**I79_009233 40S ribosomal protein S15 in Cricetulus griseus [G3HF77]**

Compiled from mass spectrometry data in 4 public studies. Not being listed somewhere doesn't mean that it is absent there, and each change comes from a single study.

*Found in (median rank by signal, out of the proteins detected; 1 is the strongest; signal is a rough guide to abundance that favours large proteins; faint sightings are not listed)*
  CHO-K1GS cells — no. 460 of 4700 (1 study)
  CHO-K1 cells — no. 600 of 4400 (3 studies, 500 to 1100)

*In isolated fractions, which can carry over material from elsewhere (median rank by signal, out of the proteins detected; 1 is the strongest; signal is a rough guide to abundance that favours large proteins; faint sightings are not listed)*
  CHO cells, subcellular fractions pooled — no. 380 of 4600 (1 study)

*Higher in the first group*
  ArtB subunit (7.25 µg/ml, 4 h) vs buffer [Chinese hamster ovary CHO-K1 cells]: 1.7× (n=4)